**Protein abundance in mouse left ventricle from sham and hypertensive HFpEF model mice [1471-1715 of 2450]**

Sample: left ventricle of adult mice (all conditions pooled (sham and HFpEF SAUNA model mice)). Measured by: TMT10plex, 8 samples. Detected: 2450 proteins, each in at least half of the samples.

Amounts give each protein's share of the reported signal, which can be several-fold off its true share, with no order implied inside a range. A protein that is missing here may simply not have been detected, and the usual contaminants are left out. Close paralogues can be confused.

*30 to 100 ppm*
symbol	protein name
Abca9/Abca6	ATP-binding cassette sub-family A member 9
Acin1	Apoptotic chromatin condensation inducer in the nucleus
Actr1a	Alpha-centractin
Adck1	AarF domain-containing protein kinase 1
Adcy6/Adcy5	Adenylate cyclase type 6
Add3	Gamma-adducin
Akap1	A-kinase anchor protein 1, mitochondrial
Akr1b7	Aldo-keto reductase family 1 member B7
Akt1	RAC-alpha serine/threonine-protein kinase
Akt1s1	Proline-rich AKT1 substrate 1
Aldh1b1	Aldehyde dehydrogenase X, mitochondrial
Aldh1l2	Mitochondrial 10-formyltetrahydrofolate dehydrogenase
Ap1m1	AP-1 complex subunit mu-1
Ap2a1	AP-2 complex subunit alpha-1
Ap2a2	AP-2 complex subunit alpha-2
Apoh	Beta-2-glycoprotein 1
Appl1	DCC-interacting protein 13-alpha
Arfgap1	ADP-ribosylation factor GTPase-activating protein 1
Arl3	ADP-ribosylation factor-like protein 3
Arpc5l	Actin-related protein 2/3 complex subunit 5-like protein
Asb2	Ankyrin repeat and SOCS box protein 2
Bckdk	Branched-chain alpha-ketoacid dehydrogenase kinase
Bgn	Biglycan
Bicd2	Protein bicaudal D homolog 2
Bola2	BolA-like protein 2
Bola3	BolA-like protein 3
Bzw2	eIF5-mimic protein 1
C5	Complement C5
Camk1	Calcium/calmodulin-dependent protein kinase type 1
Ccdc124	Coiled-coil domain-containing protein 124
Ccdc127	Coiled-coil domain-containing protein 127
Chpt1	Cholinephosphotransferase 1
Clint1	Clathrin interactor 1
Col1a1	Collagen alpha-1(I) chain
Copg2	Coatomer subunit gamma-2
Cops2	COP9 signalosome complex subunit 2
Cops8	COP9 signalosome complex subunit 8
Cox20	Cytochrome c oxidase assembly protein COX20, mitochondrial
Cox6a1	Cytochrome c oxidase subunit 6A1, mitochondrial
Crip1	Cysteine-rich protein 1
Csde1	Cold shock domain-containing protein E1
Ctbp1/Ctbp2	C-terminal-binding protein 1
Ctnnd1	Catenin delta-1
Cul4a	Cullin-4A
Cul5	Cullin-5
Cyrib	CYFIP-related Rac1 interactor B
Dcn	Decorin
Dctn4	Dynactin subunit 4
Ddost	Dolichyl-diphosphooligosaccharide--protein glycosyltransferase 48 kDa subunit
Dhdh	Trans-1,2-dihydrobenzene-1,2-diol dehydrogenase
Dhx9	ATP-dependent RNA helicase A
Diablo	Diablo IAP-binding mitochondrial protein
Dnajc19	Mitochondrial import inner membrane translocase subunit TIM14
Dnlz	DNL-type zinc finger protein
Dpep1	Dipeptidase 1
Drg1	Developmentally-regulated GTP-binding protein 1
Eef1b	Elongation factor 1-beta
Eif2a	Eukaryotic translation initiation factor 2A
Eif2s2	Eukaryotic translation initiation factor 2 subunit 2
Elavl1	ELAV-like protein 1
Emc10	ER membrane protein complex subunit 10
Emd	Emerin
Emilin1	EMILIN-1
Eml1	Echinoderm microtubule-associated protein-like 1
Entpd2	Ectonucleoside triphosphate diphosphohydrolase 2
Ephx1	Epoxide hydrolase 1
Erh	Enhancer of rudimentary homolog
Erlec1	Endoplasmic reticulum lectin 1
Erp29	Endoplasmic reticulum resident protein 29
FAM120A	Constitutive coactivator of PPAR-gamma-like protein 1
Fam234a	Protein FAM234A
Fbln5	Fibulin-5
Fbxo40	F-box only protein 40
Fgf1	Fibroblast growth factor 1
Fkbp1a	Peptidyl-prolyl cis-trans isomerase FKBP1A
Fscn1	Fascin
Fsd2	Fibronectin type III and SPRY domain-containing protein 2
Galk1	Galactokinase
Gda	Guanine deaminase
Gimap4	GTPase IMAP family member 4
Gmppb	Mannose-1-phosphate guanylyltransferase catalytic subunit beta
Gnb3	Guanine nucleotide-binding protein G(I)/G(S)/G(T) subunit beta-3
Gng5	Guanine nucleotide-binding protein G(I)/G(S)/G(O) subunit gamma-5
Gps1	COP9 signalosome complex subunit 1
Gpsm1	G-protein-signaling modulator 1
Gpx1	Glutathione peroxidase 1
Gss	Glutathione synthetase
Gstm7	Glutathione S-transferase Mu 7
Gstt1	Glutathione S-transferase theta-1
H1-1	Histone H1.1
H2ax	Histone H2AX
Hagh	Hydroxyacylglutathione hydrolase, mitochondrial
Hdgfl2	Hepatoma-derived growth factor-related protein 2
Hdhd2	Haloacid dehalogenase-like hydrolase domain-containing protein 2
Hint3	Adenosine 5'-monophosphoramidase HINT3
Hspb3	Heat shock protein beta-3
Htatip2	Protein HTATIP2
Igf2r	Cation-independent mannose-6-phosphate receptor
Igkc	Immunoglobulin kappa constant
Kank3	KN motif and ankyrin repeat domain-containing protein 3
Khdrbs1	KH domain-containing, RNA-binding, signal transduction-associated protein 1
Khsrp	Far upstream element-binding protein 2
Klhl40	Kelch-like protein 40
Lbr	Delta(14)-sterol reductase LBR
Lnpk	Endoplasmic reticulum junction formation protein lunapark
Lsm12	Protein LSM12
Lum	Lumican
Lypla1	Acyl-protein thioesterase 1
Map2k4	Dual specificity mitogen-activated protein kinase kinase 4
Map7d1	MAP7 domain-containing protein 1
Mapk14	Mitogen-activated protein kinase 14
Mapk3	Mitogen-activated protein kinase 3
Mcam	Cell surface glycoprotein MUC18
Mecp2	Methyl-CpG-binding protein 2
Metap1	Methionine aminopeptidase 1
Mfap5	Microfibrillar-associated protein 5
Mpst	3-mercaptopyruvate sulfurtransferase
Mri1	Methylthioribose-1-phosphate isomerase
Mrpl1	Large ribosomal subunit protein uL1m
Mrpl14	Large ribosomal subunit protein uL14m
Mrpl24	Large ribosomal subunit protein uL24m
Mrpl3	Large ribosomal subunit protein uL3m
Mrpl45	Large ribosomal subunit protein mL45
Mrpl49	Large ribosomal subunit protein mL49
Mrps34	Small ribosomal subunit protein mS34
Mrps35	Small ribosomal subunit protein mS35
Mtfr1l	Mitochondrial fission regulator 1-like
Mtnd4	NADH-ubiquinone oxidoreductase chain 4
Mtnd5	NADH-ubiquinone oxidoreductase chain 5
Myh10	Myosin-10
Mylk	Myosin light chain kinase, smooth muscle
Nagk	N-acetyl-D-glucosamine kinase
Nans	N-acetylneuraminate-9-phosphate synthase
Ndufaf3	NADH dehydrogenase [ubiquinone] 1 alpha subcomplex assembly factor 3
Nedd8	Ubiquitin-like protein NEDD8
Nenf	Neudesin
Nfu1	NFU1 iron-sulfur cluster scaffold homolog, mitochondrial
Nif3l1	NIF3-like protein 1
Nit1	Deaminated glutathione amidase
Nt5c3b	7-methylguanosine phosphate-specific 5'-nucleotidase
Or8a1	Olfactory receptor 8A1
P01670	Ig kappa chain V-III region PC 6684
Pafah1b1	Platelet-activating factor acetylhydrolase IB subunit beta
Pafah1b2	Platelet-activating factor acetylhydrolase IB subunit alpha2
Papln	Papilin
Pbxip1	Pre-B-cell leukemia transcription factor-interacting protein 1
Pcbp2/Pcbp3	Poly(rC)-binding protein 2
Pcyox1	Prenylcysteine oxidase 1
Pcyt2	Ethanolamine-phosphate cytidylyltransferase
Pde2a	cGMP-dependent 3',5'-cyclic phosphodiesterase
Pdia4	Protein disulfide-isomerase A4
Pdk4	[Pyruvate dehydrogenase (acetyl-transferring)] kinase isozyme 4, mitochondrial
Pdlim3	PDZ and LIM domain protein 3
Pfn2	Profilin-2
Pgm3	Phosphoacetylglucosamine mutase
Phkb	Phosphorylase b kinase regulatory subunit beta
Pls3	Plastin-3
Pm20d2	Xaa-Arg dipeptidase
Poldip2	Polymerase delta-interacting protein 2
Ppip5k2	Inositol hexakisphosphate and diphosphoinositol-pentakisphosphate kinase 2
Ppm1k	Protein phosphatase Mn(2+)-dependent 1K
Ppp1r12c	Protein phosphatase 1 regulatory subunit 12C
Ppt1	Palmitoyl-protein thioesterase 1
Prkaa1	5'-AMP-activated protein kinase catalytic subunit alpha-1
Prorsd1	Prolyl-tRNA synthetase associated domain-containing protein 1
Prpf19	Pre-mRNA-processing factor 19
Psma2	Proteasome subunit alpha type-2
Psma3	Proteasome subunit alpha type-3
Psmd12	26S proteasome non-ATPase regulatory subunit 12
Psmd4	26S proteasome non-ATPase regulatory subunit 4
Psmd7	26S proteasome non-ATPase regulatory subunit 7
Qrsl1	Glutamyl-tRNA(Gln) amidotransferase subunit A, mitochondrial
Rabggta	Geranylgeranyl transferase type-2 subunit alpha
Rdh14	Retinol dehydrogenase 14
Relch	RAB11-binding protein RELCH
Rhot2	Mitochondrial Rho GTPase 2
Rnf114	E3 ubiquitin-protein ligase RNF114
Rpl15	Large ribosomal subunit protein eL15
Rpl18a	Large ribosomal subunit protein eL20
Rpl29	Large ribosomal subunit protein eL29
Rpl32	Large ribosomal subunit protein eL32
Rps15	Small ribosomal subunit protein uS19
Rps24	Small ribosomal subunit protein eS24
Rras	Ras-related protein R-Ras
Rtn4	Reticulon-4
Ruvbl2	RuvB-like 2
S100a4	Protein S100-A4
Safb	Scaffold attachment factor B1
Scrn2	Secernin-2
Sdhc	Succinate dehydrogenase cytochrome b560 subunit, mitochondrial
Sec22b	Vesicle-trafficking protein SEC22b
Sec23a	Protein transport protein Sec23A
Sec31b	Protein transport protein Sec31B
Septin11	Septin-11
Slc16a1	Monocarboxylate transporter 1
Slc27a4	Long-chain fatty acid transport protein 4
Slc30a9	Proton-coupled zinc antiporter SLC30A9, mitochondrial
Slc4a4	Electrogenic sodium bicarbonate cotransporter 1
Slk	STE20-like serine/threonine-protein kinase
Smc3	Structural maintenance of chromosomes protein 3
Snrnp200	U5 small nuclear ribonucleoprotein 200 kDa helicase
Snrpa	U1 small nuclear ribonucleoprotein A
Snx3	Sorting nexin-3
Spag9	C-Jun-amino-terminal kinase-interacting protein 4
Stat3	Signal transducer and activator of transcription 3
Stom	Stomatin
Strn3	Striatin-3
Strn4	Striatin-4
Sugt1	Protein SGT1 homolog
Tars1	Threonine--tRNA ligase 1, cytoplasmic
Tbc1d4	TBC1 domain family member 4
Tbcb	Tubulin-folding cofactor B
Tbrg4	FAST kinase domain-containing protein 4
Thop1	Thimet oligopeptidase
Thrap3	Thyroid hormone receptor-associated protein 3
Thtpa	Thiamine-triphosphatase
Timm10b	Mitochondrial import inner membrane translocase subunit Tim10 B
Timm29	Mitochondrial import inner membrane translocase subunit Tim29
Tkfc	Triokinase/FMN cyclase
Tmod3	Tropomodulin-3
Tmod4	Tropomodulin-4
Tnpo1/Tnpo2	Transportin-1
Trnt1	CCA tRNA nucleotidyltransferase 1, mitochondrial
Tsg101	Tumor susceptibility gene 101 protein
Tstd3	Thiosulfate sulfurtransferase/rhodanese-like domain-containing protein 3
Tubg2/Tubg1	Tubulin gamma-2 chain
Txnrd1	Thioredoxin reductase 1, cytoplasmic
Txnrd2	Thioredoxin reductase 2, mitochondrial
Ubap2l	Ubiquitin-associated protein 2-like
Ube2g1	Ubiquitin-conjugating enzyme E2 G1
Ube2i	SUMO-conjugating enzyme UBC9
Ube2m	NEDD8-conjugating enzyme Ubc12
Ube3a	Ubiquitin-protein ligase E3A
Ubqln4	Ubiquilin-4
Ubr4	E3 ubiquitin-protein ligase UBR4
Uchl1	Ubiquitin carboxyl-terminal hydrolase isozyme L1
Ucp3	Putative mitochondrial transporter UCP3
Usp7	Ubiquitin carboxyl-terminal hydrolase 7
Usp9x	Ubiquitin carboxyl-terminal hydrolase 9X
Vars2	Valine--tRNA ligase, mitochondrial
Vps26a	Vacuolar protein sorting-associated protein 26A
Vps28	Vacuolar protein sorting-associated protein 28 homolog
Vps37c	Vacuolar protein sorting-associated protein 37C
Yes1/Fyn	Tyrosine-protein kinase Yes
Ykt6	Synaptobrevin homolog YKT6